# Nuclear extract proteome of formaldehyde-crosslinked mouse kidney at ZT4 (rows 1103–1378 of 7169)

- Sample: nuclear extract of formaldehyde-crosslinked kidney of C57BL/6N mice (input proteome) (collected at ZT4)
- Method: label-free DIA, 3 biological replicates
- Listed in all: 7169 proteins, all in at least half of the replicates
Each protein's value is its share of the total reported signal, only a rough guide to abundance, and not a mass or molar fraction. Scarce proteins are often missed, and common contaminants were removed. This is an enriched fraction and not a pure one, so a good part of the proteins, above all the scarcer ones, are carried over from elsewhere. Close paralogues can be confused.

| rank | symbol | description | share (%) | usual location |
| --- | --- | --- | --- | --- |
| 1103 | Cavin3 | Caveolae-associated protein 3 | 0.013 | cytoplasm and cytosol |
| 1104 | Lsm4 | U6 snRNA-associated Sm-like protein LSm4 | 0.013 | nucleus |
| 1105 | Psma5 | Proteasome subunit alpha type-5 | 0.013 | cytoplasm and nucleus |
| 1106 | Mapre1 | Microtubule-associated protein RP/EB family member 1 | 0.013 | cytoplasm and cytoskeleton |
| 1107 | Gcat | 2-amino-3-ketobutyrate coenzyme A ligase, mitochondrial | 0.013 | mitochondrion and nucleus |
| 1108 | Actr2 | Actin-related protein 2 | 0.013 | cytoplasm and cytoskeleton |
| 1109 | Ndufs1 | NADH-ubiquinone oxidoreductase 75 kDa subunit, mitochondrial | 0.013 | mitochondrion |
| 1110 | Napg | Gamma-soluble NSF attachment protein | 0.013 | membrane and Golgi |
| 1111 | Psmb4 | Proteasome subunit beta type-4 | 0.013 | cytoplasm and nucleus |
| 1112 | Trim7 | E3 ubiquitin-protein ligase TRIM7 | 0.013 | nucleus and cytoplasm |
| 1113 | Tmed2 | Transmembrane emp24 domain-containing protein 2 | 0.013 | cytoplasmic vesicle membrane and cytoplasmic vesicle |
| 1114 | Sugct | Succinyl-CoA:glutarate CoA-transferase | 0.013 | mitochondrion |
| 1115 | Cdh2 | Cadherin-2 | 0.013 | cell membrane and sarcolemma |
| 1116 | Hacl1 | 2-hydroxyacyl-CoA lyase 1 | 0.013 | peroxisome |
| 1117 | Tgfbi | Transforming growth factor-beta-induced protein ig-h3 | 0.013 | secreted and extracellular space |
| 1118 | Oplah | 5-oxoprolinase | 0.013 | cytoplasm and cytosol |
| 1119 | Ighm | Immunoglobulin heavy constant mu | 0.013 | secreted and cell membrane |
| 1120 | Ccdc90b | Coiled-coil domain-containing protein 90B, mitochondrial | 0.013 | mitochondrion |
| 1121 | Ppp1ca | Serine/threonine-protein phosphatase PP1-alpha catalytic subunit | 0.013 | cytoplasm and nucleus |
| 1122 | Lyrm4 | LYR motif-containing protein 4 | 0.013 | mitochondrion and nucleus |
| 1123 | Cct7 | T-complex protein 1 subunit eta | 0.013 | cytoplasm |
| 1124 | Fhl3 | Four and a half LIM domains protein 3 | 0.013 | nucleus and cytoplasm |
| 1125 | Snrpd1 | Small nuclear ribonucleoprotein Sm D1 | 0.013 | cytoplasm and cytosol |
| 1126 | Clmn | Calmin | 0.013 | membrane and cytoplasm |
| 1127 | Uvrag | UV radiation resistance-associated protein | 0.013 | late endosome and lysosome |
| 1128 | Commd3 | COMM domain-containing protein 3 | 0.013 | cytoplasm and nucleus |
| 1129 | Cab39 | Calcium-binding protein 39 | 0.013 | cytoplasm |
| 1130 | Brk1 | Protein BRICK1 | 0.013 | cytoplasm and cytoskeleton |
| 1131 | Stoml2 | Stomatin-like protein 2, mitochondrial | 0.013 | cell membrane and mitochondrion |
| 1132 | Vps35 | Vacuolar protein sorting-associated protein 35 | 0.013 | cytoplasm and membrane |
| 1133 | Tsfm | Elongation factor Ts, mitochondrial | 0.013 | mitochondrion |
| 1134 | Rbm8a | RNA-binding protein 8A | 0.012 | nucleus and cytoplasm |
| 1135 | Snu13 | NHP2-like protein 1 | 0.012 | nucleus and nucleolus |
| 1136 | Rab10 | Ras-related protein Rab-10 | 0.012 | cytoplasmic vesicle membrane and Golgi |
| 1137 | Cpsf6 | Cleavage and polyadenylation specificity factor subunit 6 | 0.012 | nucleus and nucleoplasm |
| 1138 | Map2k2 | Dual specificity mitogen-activated protein kinase kinase 2 | 0.012 | cytoplasm and membrane |
| 1139 | Psmc6 | 26S proteasome regulatory subunit 10B | 0.012 | cytoplasm and nucleus |
| 1140 | Eea1 | Early endosome antigen 1 | 0.012 | cytoplasm and early endosome membrane |
| 1141 | Ap1b1 | AP-1 complex subunit beta-1 | 0.012 | cytoplasmic vesicle and clathrin-coated vesicle membrane |
| 1142 | Atp1b3 | Sodium/potassium-transporting ATPase subunit beta-3 | 0.012 | apical cell membrane and basolateral cell membrane |
| 1143 | Srrm1 | Serine/arginine repetitive matrix protein 1 | 0.012 | nucleus |
| 1144 | Psmd6 | 26S proteasome non-ATPase regulatory subunit 6 | 0.012 |  |
| 1145 | Baiap2 | BAR/IMD domain-containing adapter protein 2 | 0.012 | cytoplasm and membrane |
| 1146 | Map7 | Ensconsin | 0.012 | cytoplasm and perinuclear region |
| 1147 | Tmed9 | Transmembrane emp24 domain-containing protein 9 | 0.012 | endoplasmic reticulum and Golgi |
| 1148 | Add1 | Alpha-adducin | 0.012 | cytoplasm and cytoskeleton |
| 1149 | Isg15 | Ubiquitin-like protein ISG15 | 0.012 | cytoplasm and secreted |
| 1150 | Carhsp1 | Calcium-regulated heat stable protein 1 | 0.012 | cytoplasm and p-body |
| 1151 | Kyat3 | Kynurenine--oxoglutarate transaminase 3 | 0.012 |  |
| 1152 | Gm11992 | Uncharacterized protein C7orf57 homolog | 0.012 |  |
| 1153 | Cfl2 | Cofilin-2 | 0.012 | nucleus and cytoplasm |
| 1154 | Rpl13 | Large ribosomal subunit protein eL13 | 0.012 | cytoplasm |
| 1155 | Smu1 | WD40 repeat-containing protein SMU1 | 0.012 | cytoplasm and nucleus |
| 1156 | Col4a1 | Collagen alpha-1(IV) chain | 0.012 | secreted and extracellular space |
| 1157 | Sdf2l1 | Stromal cell-derived factor 2-like protein 1 | 0.012 | endoplasmic reticulum |
| 1158 | Vasp | Vasodilator-stimulated phosphoprotein | 0.012 | cytoplasm and cytoskeleton |
| 1159 | Polr2l | DNA-directed RNA polymerases I, II, and III subunit RPABC5 | 0.012 | nucleus and nucleolus |
| 1160 | Cacybp | Calcyclin-binding protein | 0.012 | nucleus and cytoplasm |
| 1161 | Rps11 | Small ribosomal subunit protein uS17 | 0.012 | cytoplasm and nucleus |
| 1162 | Fbl | rRNA 2'-O-methyltransferase fibrillarin | 0.012 | nucleus and nucleolus |
| 1163 | M6pr | Cation-dependent mannose-6-phosphate receptor | 0.012 | lysosome |
| 1164 | Rpgr | X-linked retinitis pigmentosa GTPase regulator | 0.012 | Golgi and cytoplasm |
| 1165 | Tor1aip1 | Torsin-1A-interacting protein 1 | 0.012 | nucleus |
| 1166 | Dync1i2 | Cytoplasmic dynein 1 intermediate chain 2 | 0.012 | cytoplasm and cytoskeleton |
| 1167 | Gc | Vitamin D-binding protein | 0.012 | secreted |
| 1168 | Ighg2b | Immunoglobulin heavy constant gamma 2B | 0.012 | cell membrane and secreted |
| 1169 | Hdhd5 | Haloacid dehalogenase-like hydrolase domain-containing 5 | 0.012 |  |
| 1170 | Lamtor3 | Ragulator complex protein LAMTOR3 | 0.012 | late endosome membrane |
| 1171 | Pals2 | Protein PALS2 | 0.012 | membrane |
| 1172 | Aarsd1 | Alanyl-tRNA editing protein Aarsd1 | 0.012 | cytoplasm |
| 1173 | Pmpca | Mitochondrial-processing peptidase subunit alpha | 0.012 | mitochondrion |
| 1174 | Ciapin1 | Anamorsin | 0.012 | cytoplasm and nucleus |
| 1175 | Gsta5 | Glutathione S-transferase | 0.012 |  |
| 1176 | Rala | Ras-related protein Ral-A | 0.012 | cell membrane and cleavage furrow |
| 1177 | Sdc4 | Syndecan-4 | 0.012 | membrane and secreted |
| 1178 | Sar1a | Small COPII coat GTPase SAR1A | 0.012 | endoplasmic reticulum and Golgi |
| 1179 | Srsf11 | Isoform of Q3UIX4, Serine and arginine-rich splicing factor 11 | 0.012 |  |
| 1180 | Gtf3c5 | General transcription factor 3C polypeptide 5 | 0.012 | nucleus |
| 1181 | Atox1 | Copper transport protein ATOX1 | 0.012 |  |
| 1182 | Farsb | Phenylalanine--tRNA ligase beta subunit | 0.012 | cytoplasm |
| 1183 | Ndufb2 | NADH dehydrogenase [ubiquinone] 1 beta subcomplex subunit 2, mitochondrial | 0.012 | mitochondrion |
| 1184 | Eif3m | Eukaryotic translation initiation factor 3 subunit M | 0.012 | cytoplasm |
| 1185 | Prkcsh | Glucosidase 2 subunit beta | 0.012 | endoplasmic reticulum |
| 1186 | Txnrd1 | Thioredoxin reductase 1, cytoplasmic | 0.012 | cytoplasm |
| 1187 | Sarnp | SAP domain-containing ribonucleoprotein | 0.012 | nucleus |
| 1188 | Serhl | Serine hydrolase-like protein | 0.012 | cytoplasm and perinuclear region |
| 1189 | Mmab | Corrinoid adenosyltransferase MMAB | 0.012 | mitochondrion |
| 1190 | Cbx3 | Chromobox protein homolog 3 | 0.012 | nucleus |
| 1191 | Rprd1b | Regulation of nuclear pre-mRNA domain-containing protein 1B | 0.012 | nucleus |
| 1192 | Rps6kb1 | Ribosomal protein S6 kinase beta-1 | 0.012 | cytoplasm and synapse |
| 1193 | Klc4 | Kinesin light chain 4 | 0.012 | cytoplasm and cytoskeleton |
| 1194 | Them7 | Novel Thioesterase superfamily domain and Saposin A-type domain containing protein (0610012H03Rik) | 0.012 |  |
| 1195 | Prkar2a | cAMP-dependent protein kinase type II-alpha regulatory subunit | 0.012 | cytoplasm and cell membrane |
| 1196 | H2ac20/Hist2h2aa1 | Histone H2A type 2-C | 0.012 | nucleus and chromosome |
| 1197 | Dhfr | Dihydrofolate reductase | 0.012 | mitochondrion and cytoplasm |
| 1198 | Rbm10 | RNA-binding protein 10 | 0.012 | nucleus |
| 1199 | S100a8 | Protein S100-A8 | 0.011 | secreted and cytoplasm |
| 1200 | Mrpl22 | Large ribosomal subunit protein uL22m | 0.011 | mitochondrion |
| 1201 | Psmd4 | 26S proteasome non-ATPase regulatory subunit 4 | 0.011 |  |
| 1202 | Sqstm1 | Sequestosome-1 | 0.011 | cytoplasmic vesicle and autophagosome |
| 1203 | Dst | Dystonin | 0.011 | cytoplasm and cytoskeleton |
| 1204 | Kpnb1 | Importin subunit beta-1 | 0.011 | cytoplasm and nucleus |
| 1205 | Thnsl2 | Threonine synthase-like 2 | 0.011 |  |
| 1206 | Clpx | ATP-dependent clpX-like chaperone, mitochondrial | 0.011 | mitochondrion |
| 1207 | Mrpl39 | Large ribosomal subunit protein mL39 | 0.011 | mitochondrion |
| 1208 | Cdc26 | Anaphase-promoting complex subunit CDC26 | 0.011 | nucleus |
| 1209 | Acaca | Acetyl-CoA carboxylase 1 | 0.011 | cytoplasm and cytosol |
| 1210 | Mfap1a/Mfap1b | Microfibrillar-associated protein 1A | 0.011 | nucleus |
| 1211 | Ddx46 | Probable ATP-dependent RNA helicase DDX46 | 0.011 | nucleus and cajal body |
| 1212 | Scin | Scinderin | 0.011 | cytoplasm and cytoskeleton |
| 1213 | Anxa6 | Annexin A6 | 0.011 | cytoplasm and melanosome |
| 1214 | Pdhx | Pyruvate dehydrogenase protein X component, mitochondrial | 0.011 | mitochondrion |
| 1215 | Sltm | SAFB-like transcription modulator | 0.011 | nucleus |
| 1216 | Slc25a11 | Mitochondrial 2-oxoglutarate/malate carrier protein | 0.011 | mitochondrion |
| 1217 | Ugt3a1 | UDP-glucuronosyltransferase 3A1 | 0.011 | membrane |
| 1218 | Asl | Argininosuccinate lyase | 0.011 |  |
| 1219 | Eif2s2 | Eukaryotic translation initiation factor 2 subunit 2 | 0.011 | cytoplasm and cytosol |
| 1220 | Tpd52l2 | Tumor protein D54 | 0.011 |  |
| 1221 | Col14a1 | Collagen alpha-1(XIV) chain | 0.011 | secreted and extracellular space |
| 1222 | Atp6v1h | V-type proton ATPase subunit H | 0.011 | cytoplasmic vesicle and clathrin-coated vesicle membrane |
| 1223 | Tial1 | Nucleolysin TIAR | 0.011 | nucleus and cytoplasm |
| 1224 | Copb1 | Coatomer subunit beta | 0.011 | cytoplasm and Golgi |
| 1225 | Atp5mj | ATP synthase F(0) complex subunit j, mitochondrial | 0.011 | mitochondrion |
| 1226 | Phyhd1 | Phytanoyl-CoA dioxygenase domain-containing protein 1 | 0.011 |  |
| 1227 | Plxnb2 | Plexin-B2 | 0.011 | cell membrane |
| 1228 | Acot4 | Peroxisomal succinyl-coenzyme A thioesterase | 0.011 | peroxisome |
| 1229 | Cbx1 | Chromobox protein homolog 1 | 0.011 | nucleus |
| 1230 | Picalm | Phosphatidylinositol-binding clathrin assembly protein | 0.011 | cell membrane and membrane |
| 1231 | Pter | N-acetyltaurine hydrolase | 0.011 | cytoplasm and cytosol |
| 1232 | Rps8 | Small ribosomal subunit protein eS8 | 0.011 | cytoplasm and membrane |
| 1233 | Epb41 | Protein 4.1 | 0.011 | nucleus and cytoplasm |
| 1234 | Mix23 | Protein MIX23 | 0.011 |  |
| 1235 | Acsl1 | Long-chain-fatty-acid--CoA ligase 1 | 0.011 | mitochondrion and peroxisome |
| 1236 | Mrpl9 | Large ribosomal subunit protein bL9m | 0.011 | mitochondrion |
| 1237 | Pcmt1 | Protein-L-isoaspartate(D-aspartate) O-methyltransferase | 0.011 | cytoplasm and cytosol |
| 1238 | Iqgap1 | Ras GTPase-activating-like protein IQGAP1 | 0.011 | cell membrane and nucleus |
| 1239 | Acot8 | Acyl-coenzyme A thioesterase 8 | 0.011 | peroxisome |
| 1240 | S100a13 | Protein S100-A13 | 0.011 | cytoplasm and secreted |
| 1241 | Pcbd2 | Pterin-4-alpha-carbinolamine dehydratase 2 | 0.011 |  |
| 1242 | Mrps35 | Small ribosomal subunit protein mS35 | 0.011 | mitochondrion |
| 1243 | Srp9 | Signal recognition particle 9 kDa protein | 0.011 | cytoplasm |
| 1244 | Psmb2 | Proteasome subunit beta type-2 | 0.011 | cytoplasm and nucleus |
| 1245 | Mylk | Myosin light chain kinase, smooth muscle | 0.011 | cytoplasm and cell projection |
| 1246 | Ppm1a | Protein phosphatase 1A | 0.011 | nucleus and cytoplasm |
| 1247 | Tollip | Toll-interacting protein | 0.011 | cytoplasm and endosome |
| 1248 | Wdr1 | WD repeat-containing protein 1 | 0.011 | cytoplasm and cytoskeleton |
| 1249 | Fn1 | Fibronectin | 0.011 | secreted and extracellular space |
| 1250 | Plec | Plectin | 0.011 | cytoplasm and cytoskeleton |
| 1251 | Eif1ax | Eukaryotic translation initiation factor 1A, X-chromosomal | 0.011 | cytoplasm |
| 1252 | Apoc1 | Apolipoprotein C-I | 0.011 | secreted |
| 1253 | Ranbp1 | Ran-specific GTPase-activating protein | 0.011 |  |
| 1254 | Psmd13 | 26S proteasome non-ATPase regulatory subunit 13 | 0.011 |  |
| 1255 | Capzb | F-actin-capping protein subunit beta | 0.011 | cytoplasm and cytoskeleton |
| 1256 | Nit2 | Omega-amidase NIT2 | 0.011 | cytoplasm |
| 1257 | Ctnnb1 | Catenin beta-1 | 0.011 | cytoplasm and nucleus |
| 1258 | Adk | Adenosine kinase | 0.011 | nucleus and cytoplasm |
| 1259 | Cndp2 | Cytosolic non-specific dipeptidase | 0.011 | cytoplasm |
| 1260 | Thrsp | Thyroid hormone-inducible hepatic protein | 0.011 | nucleus and cytoplasm |
| 1261 | Lum | Lumican | 0.011 | secreted and extracellular space |
| 1262 | Mtx2 | Metaxin-2 | 0.011 | mitochondrion |
| 1263 | Mtch2 | Mitochondrial carrier homolog 2 | 0.011 | mitochondrion |
| 1264 | Snap23 | Synaptosomal-associated protein 23 | 0.011 | cell membrane and synapse |
| 1265 | Elob | Elongin-B | 0.011 | nucleus |
| 1266 | Znf207 | BUB3-interacting and GLEBS motif-containing protein ZNF207 | 0.011 | nucleus and chromosome |
| 1267 | Ecpas | Proteasome adapter and scaffold protein ECM29 | 0.011 | endoplasmic reticulum and endosome |
| 1268 | Cast | Calpastatin | 0.011 |  |
| 1269 | Hbp1 | HMG box-containing protein 1 | 0.011 | nucleus |
| 1270 | Eif4h | Eukaryotic translation initiation factor 4H | 0.011 | cytoplasm and perinuclear region |
| 1271 | Hexim2 | Protein HEXIM2 | 0.011 | nucleus |
| 1272 | Ugt1a6 | UDP-glucuronosyltransferase 1A6 | 0.011 | microsome and endoplasmic reticulum |
| 1273 | Psmd9 | 26S proteasome non-ATPase regulatory subunit 9 | 0.011 |  |
| 1274 | Vtn | Vitronectin | 0.011 | secreted and extracellular space |
| 1275 | Cnbp | CCHC-type zinc finger nucleic acid binding protein | 0.011 | nucleus and cytoplasm |
| 1276 | Txnl1 | Thioredoxin-like protein 1 | 0.011 | cytoplasm and nucleus |
| 1277 | Dnaja2 | DnaJ homolog subfamily A member 2 | 0.011 | membrane |
| 1278 | Recql5 | ATP-dependent DNA helicase Q5 | 0.011 | nucleus and nucleoplasm |
| 1279 | Srrt | Serrate RNA effector molecule homolog | 0.011 | nucleus and nucleoplasm |
| 1280 | Mtx1 | Metaxin-1 | 0.011 | mitochondrion |
| 1281 | Pdap1 | 28 kDa heat- and acid-stable phosphoprotein | 0.011 |  |
| 1282 | Chdh | Choline dehydrogenase, mitochondrial | 0.011 | mitochondrion |
| 1283 | Srp54 | Signal recognition particle subunit SRP54 | 0.01 | nucleus and cytoplasm |
| 1284 | Ncln | BOS complex subunit NCLN | 0.01 | endoplasmic reticulum |
| 1285 | Ndufaf4 | NADH dehydrogenase [ubiquinone] 1 alpha subcomplex assembly factor 4 | 0.01 | mitochondrion and membrane |
| 1286 | Acmsd | 2-amino-3-carboxymuconate-6-semialdehyde decarboxylase | 0.01 |  |
| 1287 | Sorbs1 | Sorbin and SH3 domain-containing protein 1 | 0.01 | cell junction and adherens junction |
| 1288 | Snx5 | Sorting nexin-5 | 0.01 | endosome and early endosome |
| 1289 | Ttr | Transthyretin | 0.01 | secreted |
| 1290 | Lims1 | LIM and senescent cell antigen-like-containing domain protein 1 | 0.01 | cell junction and focal adhesion |
| 1291 | Rpl18 | Large ribosomal subunit protein eL18 | 0.01 | cytoplasm and cytosol |
| 1292 | Dnpep | Aspartyl aminopeptidase | 0.01 | cytoplasm |
| 1293 | Ociad1 | OCIA domain-containing protein 1 | 0.01 | endosome |
| 1294 | Hypk | Huntingtin-interacting protein K | 0.01 | nucleus and cytoplasm |
| 1295 | Safb | Scaffold attachment factor B1 | 0.01 | nucleus |
| 1296 | Rbp1 | Retinol-binding protein 1 | 0.01 | cytoplasm and lipid droplet |
| 1297 | Susd2 | Sushi domain-containing protein 2 | 0.01 | cell membrane |
| 1298 | Sorbs2 | Sorbin and SH3 domain-containing protein 2 | 0.01 | cytoplasm and perinuclear region |
| 1299 | Dhtkd1 | 2-oxoadipate dehydrogenase complex component E1 | 0.01 | mitochondrion |
| 1300 | Rab14 | Ras-related protein Rab-14 | 0.01 | recycling endosome and early endosome membrane |
| 1301 | Copz1 | Coatomer subunit zeta-1 | 0.01 | cytoplasm and Golgi |
| 1302 | Rpl27a | Large ribosomal subunit protein uL15 | 0.01 | cytoplasm |
| 1303 | Pdlim1 | PDZ and LIM domain protein 1 | 0.01 | cytoplasm and cytoskeleton |
| 1304 | Sptbn2 | Spectrin beta chain | 0.01 |  |
| 1305 | Mettl7a1 | Methyltransferase like 7A1 | 0.01 |  |
| 1306 | Bsnd | Barttin | 0.01 | basolateral cell membrane |
| 1307 | Hars2 | Histidine--tRNA ligase, mitochondrial | 0.01 | mitochondrion |
| 1308 | Snrnp40 | U5 small nuclear ribonucleoprotein 40 kDa protein | 0.01 | nucleus |
| 1309 | Bloc1s4 | Biogenesis of lysosome-related organelles complex 1 subunit 4 | 0.01 | cytoplasm |
| 1310 | Pcbp2 | Poly(rC)-binding protein 2 | 0.01 | nucleus and cytoplasm |
| 1311 | A1bg | Alpha-1B-glycoprotein | 0.01 | secreted |
| 1312 | Mrps12 | Small ribosomal subunit protein uS12m | 0.01 | mitochondrion |
| 1313 | Mlec | Malectin | 0.01 | endoplasmic reticulum |
| 1314 | Akr1e2 | 1,5-anhydro-D-fructose reductase | 0.01 | cytoplasm |
| 1315 | Pfdn6 | Prefoldin subunit 6 | 0.01 |  |
| 1316 | Sfxn1 | Sideroflexin-1 | 0.01 | mitochondrion |
| 1317 | Acnat1 | Acyl-coenzyme A amino acid N-acyltransferase 1 | 0.01 | peroxisome |
| 1318 | Ca2 | Carbonic anhydrase 2 | 0.01 | cytoplasm and cell membrane |
| 1319 | Eci2 | Enoyl-CoA delta isomerase 2 | 0.01 | mitochondrion and peroxisome |
| 1320 | Acly | ATP-citrate synthase | 0.01 | cytoplasm and cytosol |
| 1321 | Zfp638 | Isoform of Q61464, Zinc finger protein 638 | 0.01 |  |
| 1322 | Septin7 | Septin-7 | 0.01 | cytoplasm and chromosome |
| 1323 | Adsl | Adenylosuccinate lyase | 0.01 |  |
| 1324 | Raly | RNA-binding protein Raly | 0.01 | nucleus |
| 1325 | Znf326 | DBIRD complex subunit ZNF326 | 0.01 | nucleus |
| 1326 | Ldha | L-lactate dehydrogenase A chain | 0.01 | cytoplasm |
| 1327 | Rpl32 | Large ribosomal subunit protein eL32 | 0.01 | cytoplasm |
| 1328 | Hyou1 | Hypoxia up-regulated protein 1 | 0.01 | endoplasmic reticulum |
| 1329 | Capns1 | Calpain small subunit 1 | 0.01 | cytoplasm and cell membrane |
| 1330 | Timm13 | Mitochondrial import inner membrane translocase subunit Tim13 | 0.01 | mitochondrion |
| 1331 | Nudt21 | Cleavage and polyadenylation specificity factor subunit 5 | 0.01 | nucleus and cytoplasm |
| 1332 | Tmco1 | Calcium load-activated calcium channel | 0.01 | endoplasmic reticulum and Golgi |
| 1333 | Puf60 | Poly(U)-binding-splicing factor PUF60 | 0.01 | nucleus |
| 1334 | Eipr1 | EARP and GARP complex-interacting protein 1 | 0.01 | Golgi |
| 1335 | Fubp3 | Far upstream element (FUSE) binding protein 3 | 0.01 |  |
| 1336 | Cct5 | T-complex protein 1 subunit epsilon | 0.01 | cytoplasm and cytoskeleton |
| 1337 | Rab27a | Ras-related protein Rab-27A | 0.01 | membrane and melanosome |
| 1338 | Oat | Ornithine aminotransferase, mitochondrial | 0.0099 | mitochondrion |
| 1339 | Gfer | FAD-linked sulfhydryl oxidase ALR | 0.0099 | mitochondrion |
| 1340 | Prkra | Interferon-inducible double-stranded RNA-dependent protein kinase activator A | 0.0099 | cytoplasm and perinuclear region |
| 1341 | Nutf2 | Nuclear transport factor 2 | 0.0099 | cytoplasm and cytosol |
| 1342 | Prmt1 | Protein arginine N-methyltransferase 1 | 0.0099 | nucleus and nucleoplasm |
| 1343 | Bckdhb | 2-oxoisovalerate dehydrogenase subunit beta, mitochondrial | 0.0098 | mitochondrion |
| 1344 | Sdc2 | Syndecan-2 | 0.0098 | membrane |
| 1345 | Nsf | Vesicle-fusing ATPase | 0.0098 | cytoplasm |
| 1346 | Sars1 | Serine--tRNA ligase, cytoplasmic | 0.0098 | cytoplasm and nucleus |
| 1347 | Pdzk1ip1 | PDZK1-interacting protein 1 | 0.0098 | apical cell membrane |
| 1348 | Palld | Palladin | 0.0098 | cytoplasm and cytoskeleton |
| 1349 | Ren1 | Renin-1 | 0.0097 | secreted and membrane |
| 1350 | Nadk2 | NAD kinase 2, mitochondrial | 0.0097 | mitochondrion |
| 1351 | Ckb | Creatine kinase B-type | 0.0097 | cytoplasm and cytosol |
| 1352 | Aadac | Arylacetamide deacetylase | 0.0097 | endoplasmic reticulum and microsome membrane |
| 1353 | Rbm25 | RNA-binding protein 25 | 0.0097 | nucleus and cytoplasm |
| 1354 | Vps4a | Vacuolar protein sorting-associated protein 4A | 0.0097 | late endosome membrane and midbody |
| 1355 | Ap2a2 | AP-2 complex subunit alpha-2 | 0.0097 | cell membrane and membrane |
| 1356 | Lmo7 | LIM domain only 7 | 0.0097 |  |
| 1357 | Tecr | Very-long-chain enoyl-CoA reductase | 0.0097 | endoplasmic reticulum |
| 1358 | Snrpb | Small nuclear ribonucleoprotein-associated protein B | 0.0096 | cytoplasm and cytosol |
| 1359 | Ahsa1 | Activator of 90 kDa heat shock protein ATPase homolog 1 | 0.0096 | cytoplasm and cytosol |
| 1360 | Amt | Aminomethyltransferase, mitochondrial | 0.0096 | mitochondrion |
| 1361 | Gng12 | Guanine nucleotide-binding protein G(I)/G(S)/G(O) subunit gamma-12 | 0.0096 | cell membrane |
| 1362 | Gm2a | Ganglioside GM2 activator | 0.0096 | lysosome |
| 1363 | Zfp69 | Zinc finger protein 69 | 0.0096 | nucleus |
| 1364 | Sf3a3 | Splicing factor 3A subunit 3 | 0.0096 | nucleus |
| 1365 | Cyp2j5 | Cytochrome P450 2J5 | 0.0096 | endoplasmic reticulum and microsome membrane |
| 1366 | Fam50a | Protein FAM50A | 0.0096 | nucleus |
| 1367 | A1cf | APOBEC1 complementation factor | 0.0095 | nucleus and endoplasmic reticulum |
| 1368 | Map4 | Microtubule-associated protein 4 | 0.0095 | cytoplasm and cytoskeleton |
| 1369 | Mtatp8 | ATP synthase F(0) complex subunit 8 | 0.0095 | mitochondrion |
| 1370 | Kpna4 | Importin subunit alpha-3 | 0.0095 | cytoplasm and nucleus |
| 1371 | Snrpc | U1 small nuclear ribonucleoprotein C | 0.0095 | nucleus |
| 1372 | Ubap2l | Ubiquitin-associated protein 2-like | 0.0095 | nucleus and chromosome |
| 1373 | Slc34a1 | Sodium-dependent phosphate transport protein 2A | 0.0095 | apical cell membrane and cell membrane |
| 1374 | Dmgdh | Dimethylglycine dehydrogenase, mitochondrial | 0.0094 | mitochondrion |
| 1375 | Ubtf | Nucleolar transcription factor 1 | 0.0094 | nucleus and nucleolus |
| 1376 | Wars1 | Tryptophan--tRNA ligase, cytoplasmic | 0.0094 | cytoplasm |
| 1377 | D8Ertd738e | Leydig cell tumor 10 kDa protein homolog | 0.0094 |  |
| 1378 | Apool | MICOS complex subunit Mic27 | 0.0094 | mitochondrion |